# rsbRB (RsbT co-antagonist protein RsbRB) in Bacillus subtilis

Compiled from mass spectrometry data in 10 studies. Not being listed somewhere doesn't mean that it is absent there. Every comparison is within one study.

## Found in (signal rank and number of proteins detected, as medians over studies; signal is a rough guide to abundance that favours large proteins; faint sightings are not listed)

- cultured cells — rank 540 of 1700 (8 studies, middle half 510 to 730)
- pellicle biofilm — rank 980 of 2500 (1 study)
- spores and germinating cells — rank 870 of 1500 (1 study)

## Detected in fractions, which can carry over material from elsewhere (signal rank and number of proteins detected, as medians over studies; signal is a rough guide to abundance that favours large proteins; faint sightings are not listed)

- cultured cells, soluble fraction — rank 460 of 1700 (1 study)

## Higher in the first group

- 3% ethanol (60 min) vs untreated, in Bacillus subtilis PY79 wild-type cells: 4.3x (n=3)

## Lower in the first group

- stressosome component deletion vs wild type, untreated, in Bacillus subtilis PY79 cells with clean deletion of rsbRA-rsbS and all other stressosome components vs Bacillus subtilis PY79 wild-type cells: quantified only in WT untreated (n=3)